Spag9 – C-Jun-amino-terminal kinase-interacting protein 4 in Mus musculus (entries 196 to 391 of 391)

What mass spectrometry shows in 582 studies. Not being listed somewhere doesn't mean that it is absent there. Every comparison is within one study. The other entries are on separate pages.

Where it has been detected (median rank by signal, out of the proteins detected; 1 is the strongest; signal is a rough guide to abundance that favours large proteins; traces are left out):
- cortico-hippocampal neurons [no. 2100 of 3800 (1 study)]
- embryonic cerebral cortex [no. 2700 of 6200 (2 studies, 2600 to 2800)]
- T cells [no. 2800 of 6800 (2 studies, 2700 to 2900)]
- Hepa 1-6 cells [no. 3000 of 7800 (1 study)]
- neural progenitor cells [no. 2400 of 4600 (2 studies, 1400 to 3300)]
- microglia [no. 2800 of 6300 (7 studies, 2300 to 3800)]
- small cell lung cancer cells [no. 2600 of 5700 (1 study)]
- spleen T cells [no. 2000 of 3300 (1 study)]
- spermatocytes [no. 2900 of 7000 (1 study)]
- reprogrammed hepatocytes [no. 2200 of 3800 (1 study)]
- intestinal epithelial cells [no. 3000 of 7300 (1 study)]
- ovary [no. 2900 of 6900 (2 studies, 2100 to 3700)]
- colon epithelium (Mus musculus with Citrobacter rodentium) [no. 2800 of 6300 (1 study)]
- late 1-cell embryo [no. 2600 of 5200 (2 studies, 1800 to 3300)]
- AML cells [no. 2700 of 5600 (1 study)]
- dentate gyrus [no. 2500 of 4700 (1 study)]
- pancreatic epithelial cells [no. 2600 of 5400 (1 study)]
- synovial fluid cells [no. 2000 of 3100 (1 study)]
- peritoneal macrophages [no. 3000 of 6800 (1 study)]
- forepaw [no. 2100 of 3500 (1 study)]
- mIMCD-3 cells [no. 2600 of 5100 (2 studies, 2400 to 2800)]
- bone marrow [no. 3200 of 7600 (2 studies, 3100 to 3200)]
- cortex [no. 2700 of 5400 (2 studies, 2100 to 3300)]
- preMegE bone marrow progenitors [no. 2400 of 4200 (1 study)]
- adipose tissue [no. 3000 of 6500 (1 study)]
- spermatogonia [no. 3200 of 7300 (1 study)]
- bone marrow pro/pre-B cells [no. 2400 of 4200 (1 study)]
- cardiac outflow tract [no. 3000 of 6200 (1 study)]
- inhibitory forebrain neurons [no. 2400 of 3800 (1 study)]
- MEF cells [no. 2700 of 5100 (1 study)]
- dentate gyrus granule cell layer [no. 2400 of 3700 (1 study)]
- CGR8 cells [no. 3000 of 6000 (1 study)]
- back skin [no. 2400 of 3600 (1 study)]
- CD4+ T cells [no. 3300 of 7100 (7 studies, 1400 to 4200)]
- pancreatic cancer organoids [no. 2800 of 5100 (1 study)]
- T-cell blasts [no. 2600 of 4100 (1 study)]
- marginal zone B cells [no. 2800 of 4900 (1 study)]
- splenic marginal zone B cells [no. 2800 of 4900 (1 study)]
- mammary xenograft tumor (Homo sapiens with Mus musculus) [no. 3600 of 8100 (1 study)]
- proximal colon [no. 3100 of 5900 (1 study)]
- distal colon [no. 3100 of 6000 (1 study)]
- CLU177 cells [no. 2600 of 4100 (1 study)]
- preCFU-E bone marrow progenitors [no. 2700 of 4400 (1 study)]
- Paneth cells (Mus musculus with Salmonella enterica) [no. 2800 of 4600 (1 study)]
- liver-recruited macrophages [no. 2800 of 4600 (1 study)]
- AML12 cells [no. 2700 of 4100 (1 study)]
- Paneth cells [no. 2900 of 4600 (1 study)]
- alveolar macrophages [no. 2700 of 4000 (1 study)]
- ileum [no. 3300 of 6100 (1 study)]
- head [no. 3400 of 5800 (1 study)]
- kidney medullary cells [no. 2900 of 4200 (1 study)]
- small intestine [no. 3500 of 6000 (2 studies, 2500 to 4500)]
- cultured hippocampal neurons [no. 3100 of 4400 (1 study)]
- gastruloids [no. 3500 of 5500 (1 study)]
- neocortex [no. 3400 of 5100 (1 study)]
- splenic red pulp macrophages [no. 3900 of 6400 (1 study)]
- mini-oocytes [no. 3900 of 6000 (1 study)]
- hematopoietic progenitor cells [no. 4100 of 6600 (1 study)]
- embryonic stem cells [no. 4000 of 6100 (9 studies, middle half 3000 to 4200)]
- embryo [no. 3900 of 5700 (1 study)]
- pluripotent stem cells [no. 4700 of 7000 (1 study)]

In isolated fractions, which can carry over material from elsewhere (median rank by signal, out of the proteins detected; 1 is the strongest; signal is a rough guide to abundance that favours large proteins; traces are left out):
- dermal microvascular endothelial cells, extracellular vesicles [no. 300 of 3300 (1 study)]
- gastrocnemius muscle, soluble fraction [no. 410 of 4300 (1 study)]
- primary myoblasts, cytoplasm [no. 400 of 3800 (1 study)]
- heart left ventricle, soluble fraction [no. 410 of 3800 (1 study)]
- liver, post-nuclear supernatant [no. 580 of 3800 (1 study)]
- MC38 cells, culture medium [no. 430 of 1800 (1 study)]
- hepatic stellate cells, cytosol [no. 660 of 3100 (1 study)]
- heart, membranes [no. 920 of 4900 (1 study)]
- cerebral cortex, cytosol [no. 1300 of 8200 (1 study)]
- astrocytes, culture medium [no. 900 of 3400 (1 study)]
- MH-S cells, extracellular vesicles [no. 1000 of 4300 (1 study)]
- hippocampus, cytosol [no. 1400 of 7800 (1 study)]
- cerebral cortex, synaptoneurosomes [no. 1500 of 8600 (1 study)]
- small intestinal epithelial cells, cytosol [no. 1200 of 4900 (1 study)]
- bone marrow, cytoplasm [no. 1500 of 7300 (1 study)]
- liver, cytoplasm [no. 1500 of 6600 (1 study)]
- gonadal white adipocytes, culture medium [no. 1600 of 6900 (1 study)]
- hippocampus, synaptosomes [no. 1300 of 4800 (1 study)]
- brown adipose tissue, mitochondria [no. 1300 of 4300 (1 study)]
- C2C12 cells, cytoplasm [no. 1600 of 6900 (1 study)]
- cerebral cortex, synaptosomes [no. 1400 of 4800 (1 study)]
- brain microvessels, microvascular fragments [no. 2000 of 9100 (1 study)]
- striatum, synaptosomes [no. 2200 of 7800 (1 study)]

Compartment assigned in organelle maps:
- cytoplasm [liver]

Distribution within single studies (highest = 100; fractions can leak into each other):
- glomerular endothelial cells 100, mesangial cells 52, podocytes 43
- blastocyst 100, late 2-cell embryo 57, morula 56, late 1-cell embryo 55, down to 8-cell embryo 39
- cultured microglia 100, BV-2 cells 46, microglia 25
- kidney 100, skeletal muscle 98, heart 84, lung 79, down to bone marrow 32
- fractions of neural stem cells: cytosol 100, whole 65, nucleus 31
- fractions of 4T1 cells: large extracellular vesicles 100, 2800 g pellet 95, blebbisomes 73, small extracellular vesicles 54, down to motile vesicles 37

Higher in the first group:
- rapamycin vs no rapamycin, both with anti-IgM + anti-CD40 + IL-4, in primary B cells from mouse lymph nodes, activated in culture: 1.7-fold (n=3)
- Compound 27 Elovl1 inhibitor (7 days) vs vehicle, in membrane fraction of bone marrow cells from INR leukemic mice co-cultured with bone marrow endothelial cells: 1.6-fold (n=3)
- Beng50 vs untreated, wild-type cells, in cultured mouse cells with wild-type ZNG1: 1.7-fold (n=4)
- ZNG1 mutant vs wild type, both with Beng50, in cultured mouse cells with mutant ZNG1 vs cultured mouse cells with wild-type ZNG1: 2.4-fold (n=4)
- 4 weeks high-fat diet then 4 weeks chow vs 8 weeks regular chow, in epididymal visceral white adipose tissue of mice: 1.6-fold (n=5)
- differentiated enterocyte-like state (Wnt inhibition with IWP-2) vs crypt-like state (Wnt stimulation with CHIR99021), in mini-gut organoids grown from mouse Lgr5+ intestinal stem cells in Matrigel: 1.6-fold (n=3)
- differentiated (Wnt inhibition, IWP-2) vs crypt-like (Wnt stimulation, CHIR99021), in mini-gut organoids grown in Matrigel from mouse Lgr5+ intestinal stem cells: 1.6-fold (n=3)
- AML1-ETO-driven vs MLL-AF9-driven leukemia, in leukemia stem cell-enriched GFP+Kit+ bone marrow cells from mice transplanted with LSK cells transduced with an oncogene: 2.2-fold (n=4)
- 8F mini-oocytes (day 21) vs in vivo fully grown oocytes, in oocyte-like cells (mini-oocytes) induced in culture from mouse embryonic stem cells vs fully grown oocytes collected from ovaries of mice: 1.8-fold (n=3)
- postnatal day 5 vs day 2, in oocytes isolated from mouse ovaries: 3-fold (n=6)
- 24 h 2D culture of primary hepatocytes vs whole liver, in primary hepatocytes isolated from liver of adult male C57BL/6NTac mice and 2D-cultured vs liver of adult male C57BL/6NTac mice: 3.5-fold (n=8)
- round spermatids vs late diplotene spermatocytes, in sorted male germ cells from mouse testis: 1.8-fold (n=3)
- zygotene vs leptotene spermatocytes, in sorted male germ cells from mouse testis: 1.6-fold (n=3)

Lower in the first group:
- anti-CD40 + IL-4 (40 h) vs naive, in B cells purified from lymph nodes of adult C57BL/6 mice: 1.5-fold (n=3)
- anti-IgM + anti-CD40 (40 h) vs naive, in B cells purified from lymph nodes of adult C57BL/6 mice: 1.7-fold (n=3)
- anti-IgM + IL-4 (40 h) vs naive, in B cells purified from lymph nodes of adult C57BL/6 mice: 1.6-fold (n=3)
- wild-type C. rodentium-attached cells (6 dpi) vs uninfected, in EpCAM+ colonic epithelial cells sorted from distal colon of C57BL/6 mice: 1.9-fold (n=3)
- CRM12 C. rodentium-attached cells (6 dpi) vs uninfected, in EpCAM+ colonic epithelial cells sorted from distal colon of C57BL/6 mice: 1.9-fold (n=3)
- CYLD-deficient vs wild-type, day 3 of reprogramming, in mouse embryonic fibroblasts and early iPSC colonies during reprogramming with Yamanaka factors: 1.9-fold (n=3)
- CYLD-deficient vs wild-type, day 4 of reprogramming, in mouse embryonic fibroblasts and early iPSC colonies during reprogramming with Yamanaka factors: 2.8-fold (n=3)
- 72 h vs 0 h, in mouse embryonic stem cell-derived gastruloids: 1.7-fold (n=3)
- wild-type Citrobacter rodentium infection vs uninfected, in intestinal epithelial cells isolated from the colon of mice: 1.4-fold (n=2)
- unilateral ureteral obstruction vs sham operation, in kidney of adult mice: 2.2-fold (n=5)
- p62 T352A knock-in vs p62 wild type, both with hepatocyte Atg7 knockout, in cytoplasmic fraction of livers from 3-month-old C57BL/6 mice: 1.9-fold
- valinomycin with oleic acid vs valinomycin alone, in mouse NIH-3T3 fibroblasts: 1.9-fold (n=3)
- postnatal day 15 vs day 10, in oocytes isolated from mouse ovaries: 2.2-fold (n=6)
- smooth muscle-specific LRP1 knockout vs wild type, in superior mesenteric artery of 14-week-old mice: 6.4-fold (n=4)
- Mov10l1 conditional knockout vs littermate control, in testes of adult mice: 2.4-fold (n=5)

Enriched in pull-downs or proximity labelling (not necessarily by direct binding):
- astrocyte TurboID endfoot pull-down vs tdTomato control pull-down, both LPS-injected, in streptavidin pull-downs of biotinylated proteins from isolated cortical blood vessels of adult mice with astrocyte-specific AAV expression: quantified only in TurboID LPS (n=3)
- GR ChIP vs IgG ChIP, high-fat diet, in anti-GR chromatin pull-downs from liver of mice on a high-fat diet vs anti-IgG chromatin pull-downs from liver of mice on a high-fat diet: quantified only in HF GR (n=3)
- FLAG-Egr1-uORF pull-down vs NIF control pull-down, without cLTP, in anti-FLAG pull-downs from cultured mouse primary neurons: 3.1-fold (n=3)
- FLAG-Egr1-uORF pull-down vs NIF control pull-down, with 1 h cLTP, in anti-FLAG pull-downs from cultured mouse primary neurons: 2.6-fold (n=3)
- R3 peptide pull-down vs A3 control peptide pull-down, in pull-downs with biotinylated peptides from sciatic nerve axoplasm of mice: quantified only in R3 peptide (n=3)
- neurofascin-155-TurboID proximity labelling vs no-TurboID control, in streptavidin pull-downs from sternocleidomastoid muscle of biotin-injected mice: quantified only in Nfasc-TurboID (n=2)

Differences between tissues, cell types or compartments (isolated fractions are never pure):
- MoVes vs large EVs, in extracellular vesicles from mouse 4T1 breast cancer cells: 3.1-fold lower (n=3)
- kidney vs liver, ZT4, in Mus musculus nuclear extract: 1.8-fold higher (n=3)
- kidney vs liver, ZT7, in Mus musculus nuclear extract: 2.2-fold higher (n=3)
- lung vs liver, ZT7, in Mus musculus nuclear extract: 1.8-fold higher (n=3)
- mesangial cells vs endothelial cells, in Mus musculus: 1.9-fold lower (n=5)
- nucleus vs whole cell input, in mouse neural stem cells: 2.2-fold lower (n=4)
- nucleus vs cytosol, in mouse neural stem cells: 3.4-fold lower (n=4)
- podocytes vs endothelial cells, in Mus musculus: 2.2-fold lower (n=5)
- tendon vs central muscle, in soleus muscle of mice, dissected into parts: 1.8-fold lower (n=4)

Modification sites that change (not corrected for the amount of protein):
- S109 phosphorylation (Q58A65): dexamethasone vs untreated, both insulin-stimulated, in mouse 3T3-L1 adipocytes differentiated in culture: 5.2-fold lower (n=4)
- S109 phosphorylation (Q58A65): dexamethasone vs untreated, both unstimulated, in mouse 3T3-L1 adipocytes differentiated in culture: 6.5-fold lower (n=4)
- S1188 phosphorylation (Q58A65): 32 °C vs 37 °C, both in 350 mOsm/l medium, in quiescent primary lung fibroblasts from mice, grown to confluence in culture: 1.9-fold lower (n=2)
- S1188 phosphorylation (Q58A65): day 3 vs day 1 after plating, Erk1 R84H, in mouse NIH3T3 cell clones stably expressing human Erk1: 2.2-fold lower (n=3)
- S183 phosphorylation (Q58A65): day 3 vs day 1 after plating, wild-type Erk1, in mouse NIH3T3 cell clones stably expressing human Erk1: 7.9-fold lower (n=3)
- S203 phosphorylation (Q58A65): insulin (100 nM, 10 min) vs no insulin, in dexamethasone-treated cells, in mouse 3T3-L1 adipocytes differentiated in culture: 4.1-fold higher (n=4)
- S203 phosphorylation (Q58A65): 450 mOsm/l medium vs 350 mOsm/l control, both at 37 °C, in quiescent primary lung fibroblasts from mice, grown to confluence in culture: 1.5-fold higher (n=2)
- S203 phosphorylation (Q58A65): p38a deletion (4-hydroxytamoxifen) vs ethanol vehicle, in mouse mammary tumour cells with a conditional p38a (Mapk14) allele, SILAC-labelled cultures, phosphopeptide-enriched: 2.4-fold higher (n=7)
- S203 phosphorylation (Q58A65): Fgfr2 lacking exon 18 overexpression vs GFP, in mouse NMuMG mammary epithelial cells stably expressing the indicated construct: 1.9-fold lower (n=4)
- S203 phosphorylation (Q58A65): Fgfr2 lacking exon 18 fused to Bicc1 vs full-length Fgfr2 fused to Bicc1, in mouse NMuMG mammary epithelial cells stably expressing the indicated construct: 2.3-fold lower (n=3)
- S203 and/or T217 phosphorylation (Q58A65): EPO vs untreated, wild-type JAK2, in mouse Ba/F3 pro-B cells expressing JAK2: 1.7-fold higher (n=4)
- S265 phosphorylation (Q58A65): 32 °C vs 37 °C, both in 350 mOsm/l medium, in quiescent primary lung fibroblasts from mice, grown to confluence in culture: 1.4-fold lower (n=2)
- S272 phosphorylation (Q58A65): pilocarpine-induced status epilepticus vs mock treatment, both 4 h after, diazepam given to both, in hippocampus of adult male C57BL/6N mice: 1.3-fold higher (n=4)
- S308 phosphorylation (Q58A65): Ybx1 shRNA knockdown vs non-targeting shRNA, in mouse Ba/F3 pro-B cells expressing JAK2 V617F: 1.9-fold higher (n=4)
- S311 phosphorylation (Q58A65): Ybx1 shRNA knockdown vs non-targeting shRNA, in mouse Ba/F3 pro-B cells expressing JAK2 V617F: 2.5-fold higher (n=4)
- S329 phosphorylation (Q58A65): Ybx1 shRNA knockdown vs non-targeting shRNA, in mouse Ba/F3 pro-B cells expressing JAK2 V617F: 4.8-fold higher (n=4)
- S329 phosphorylation (Q58A65): quizartinib (24 h) vs untreated, in mouse Ba/F3 cells expressing FLT3-ITD with the insertion in the juxtamembrane domain: 2-fold lower (n=4)
- S329 phosphorylation (Q58A65): HBSS starvation (1 h) vs fed DMEM, in ULK1-re-expressing cells, in ULK1/ULK2 double knockout mouse embryonic fibroblasts: 1.5-fold higher (n=5)
- S329 phosphorylation (Q58A65): pilocarpine-induced status epilepticus vs mock treatment, both 24 h after, diazepam given to both, in hippocampus of adult male C57BL/6N mice: 1.6-fold higher (n=4)
- S332 phosphorylation (Q58A65): TNF vs untreated, both insulin-stimulated, in mouse 3T3-L1 adipocytes differentiated in culture: 2.8-fold higher (n=4)
- S332 phosphorylation (Q58A65): Ybx1 shRNA knockdown vs non-targeting shRNA, in mouse Ba/F3 pro-B cells expressing JAK2 V617F: 1.7-fold higher (n=4)
- S332 phosphorylation (Q58A65): quizartinib (24 h) vs untreated, in mouse Ba/F3 cells expressing FLT3-ITD with the insertion in the juxtamembrane domain: 1.6-fold lower (n=4)
- S332 phosphorylation (Q58A65): HBSS starvation (1 h) vs fed DMEM, in ULK1-re-expressing cells, in ULK1/ULK2 double knockout mouse embryonic fibroblasts: 2.3-fold higher (n=5)
- S332 phosphorylation (Q58A65): pilocarpine-induced status epilepticus vs mock treatment, both 4 h after, diazepam given to both, in hippocampus of adult male C57BL/6N mice: 1.3-fold higher (n=4)
- S332 phosphorylation (Q58A65): pilocarpine-induced status epilepticus vs mock treatment, both 24 h after, diazepam given to both, in hippocampus of adult male C57BL/6N mice: 1.4-fold higher (n=4)
- S347 phosphorylation (Q58A65): human ULK1 re-expression vs vector control, both starved in HBSS, in ULK1/ULK2 double knockout mouse embryonic fibroblasts: 3.9-fold higher (n=5)
- S493 phosphorylation (Q58A65): 450 mOsm/l medium vs 350 mOsm/l control, both at 37 °C, in quiescent primary lung fibroblasts from mice, grown to confluence in culture: 1.7-fold higher (n=2)
- S493 phosphorylation (Q58A65): 32 °C vs 37 °C, both in 350 mOsm/l medium, in quiescent primary lung fibroblasts from mice, grown to confluence in culture: 1.4-fold lower (n=2)
- S593 phosphorylation (Q58A65): 450 mOsm/l medium vs 350 mOsm/l control, both at 37 °C, in quiescent primary lung fibroblasts from mice, grown to confluence in culture: 1.4-fold higher (n=2)
- S705 phosphorylation (Q58A65): compound 258 (2 h) vs vehicle (2 h), in muscle bundles of mice: 2.1-fold higher (n=5)
- S705 phosphorylation (Q58A65): compound 258 (30 min) vs vehicle (30 min), in muscle bundles of mice: 2.9-fold higher (n=5)
- S730 phosphorylation (Q58A65): insulin (100 nM, 10 min) vs no insulin, in control cells, in mouse 3T3-L1 adipocytes differentiated in culture: 1.8-fold higher (n=6)
- S730 phosphorylation (Q58A65): insulin (100 nM, 10 min) vs no insulin, in dexamethasone-treated cells, in mouse 3T3-L1 adipocytes differentiated in culture: 1.6-fold higher (n=4)
- S730 phosphorylation (Q58A65): insulin (100 nM, 10 min) vs no insulin, in MPQ-treated cells, in mouse 3T3-L1 adipocytes differentiated in culture: 2-fold higher (n=4)
- S730 phosphorylation (Q58A65): chronic insulin vs untreated, both insulin-stimulated, in mouse 3T3-L1 adipocytes differentiated in culture: 1.6-fold lower (n=4)
- S730 phosphorylation (Q58A65): dexamethasone vs untreated, both insulin-stimulated, in mouse 3T3-L1 adipocytes differentiated in culture: 1.6-fold lower (n=4)
- S730 phosphorylation (Q58A65): EPO vs untreated, wild-type JAK2, in mouse Ba/F3 pro-B cells expressing JAK2: 1.7-fold lower (n=4)
- S733 phosphorylation (Q58A65): Ybx1 shRNA knockdown vs non-targeting shRNA, in mouse Ba/F3 pro-B cells expressing JAK2 V617F: 3.4-fold higher (n=4)
- S815 phosphorylation (Q58A65): dexamethasone vs untreated, both insulin-stimulated, in mouse 3T3-L1 adipocytes differentiated in culture: 1.6-fold lower (n=4)
- S815 phosphorylation (Q58A65): antimycin A vs untreated, both insulin-stimulated, in mouse 3T3-L1 adipocytes differentiated in culture: 1.5-fold higher (n=4)
- S815 phosphorylation (Q58A65): dexamethasone vs untreated, both unstimulated, in mouse 3T3-L1 adipocytes differentiated in culture: 2.1-fold lower (n=4)
- T217 phosphorylation (Q58A65): BCNU and auranofin (2 h) vs untreated, both without insulin, in 3T3-L1 adipocytes differentiated in culture from fibroblasts: 2.6-fold higher (n=4)
- T217 phosphorylation (Q58A65): BCNU and auranofin (2 h) vs untreated, both stimulated with insulin, in 3T3-L1 adipocytes differentiated in culture from fibroblasts: 1.7-fold higher (n=4)
- T217 phosphorylation (Q58A65): insulin stimulation vs no insulin, both untreated, in 3T3-L1 adipocytes differentiated in culture from fibroblasts: 1.9-fold higher (n=4)
- T217 phosphorylation (Q58A65): insulin (100 nM, 10 min) vs no insulin, in control cells, in mouse 3T3-L1 adipocytes differentiated in culture: 1.5-fold higher (n=6)
- T217 phosphorylation (Q58A65): insulin (100 nM, 10 min) vs no insulin, in dexamethasone-treated cells, in mouse 3T3-L1 adipocytes differentiated in culture: 3.4-fold higher (n=4)
- T217 phosphorylation (Q58A65): insulin (100 nM, 10 min) vs no insulin, in TNF-treated cells, in mouse 3T3-L1 adipocytes differentiated in culture: 1.6-fold higher (n=4)
- T217 phosphorylation (Q58A65): insulin (100 nM, 10 min) vs no insulin, in MPQ-treated cells, in mouse 3T3-L1 adipocytes differentiated in culture: 2.1-fold higher (n=4)
- T217 phosphorylation (Q58A65): dexamethasone vs untreated, both unstimulated, in mouse 3T3-L1 adipocytes differentiated in culture: 1.6-fold lower (n=4)
- T217 phosphorylation (Q58A65): quizartinib (1.5 h) vs untreated, in mouse Ba/F3 cells expressing FLT3-ITD with the insertion in the juxtamembrane domain: 3.4-fold lower (n=4)
- T217 phosphorylation (Q58A65): quizartinib (24 h) vs untreated, in mouse Ba/F3 cells expressing FLT3-ITD with the insertion in the juxtamembrane domain: 2.5-fold lower (n=4)
- T217 phosphorylation (Q58A65): HBSS starvation (1 h) vs fed DMEM, in ULK1-re-expressing cells, in ULK1/ULK2 double knockout mouse embryonic fibroblasts: 3.3-fold lower (n=5)
- T217 phosphorylation (Q58A65): 450 mOsm/l medium vs 350 mOsm/l control, both at 37 °C, in quiescent primary lung fibroblasts from mice, grown to confluence in culture: 1.4-fold lower (n=2)
- T217 phosphorylation (Q58A65): 32 °C vs 37 °C, both in 350 mOsm/l medium, in quiescent primary lung fibroblasts from mice, grown to confluence in culture: 1.5-fold lower (n=2)
- T217 phosphorylation (Q58A65): p38a deletion (4-hydroxytamoxifen) vs ethanol vehicle, in mouse mammary tumour cells with a conditional p38a (Mapk14) allele, SILAC-labelled cultures, phosphopeptide-enriched: 2.2-fold higher (n=7)
- T220 phosphorylation (Q58A65): 32 °C vs 37 °C, both in 350 mOsm/l medium, in quiescent primary lung fibroblasts from mice, grown to confluence in culture: 2.1-fold lower (n=2)
- T226 phosphorylation (Q58A65): 32 °C vs 37 °C, both in 350 mOsm/l medium, in quiescent primary lung fibroblasts from mice, grown to confluence in culture: 1.7-fold lower (n=2)
- T226 phosphorylation (Q58A65): Fgfr2 lacking exon 18 vs full-length Fgfr2, in mouse NMuMG mammary epithelial cells stably expressing the indicated construct: 1.9-fold higher (n=4)
- T226 phosphorylation (Q58A65): norepinephrine (30 min) vs untreated, in isolated pancreatic islets of mice: 1.4-fold higher (n=3)
- T292 phosphorylation (Q58A65): HBSS starvation (1 h) vs fed DMEM, in ULK1-re-expressing cells, in ULK1/ULK2 double knockout mouse embryonic fibroblasts: 2-fold lower (n=5)
- T330 phosphorylation (Q58A65): pilocarpine-induced status epilepticus vs mock treatment, both 24 h after, diazepam given to both, in hippocampus of adult male C57BL/6N mice: 1.5-fold higher (n=4)
- Y713 phosphorylation (Q58A65): chronic insulin vs untreated, both insulin-stimulated, in mouse 3T3-L1 adipocytes differentiated in culture: 2-fold lower (n=4)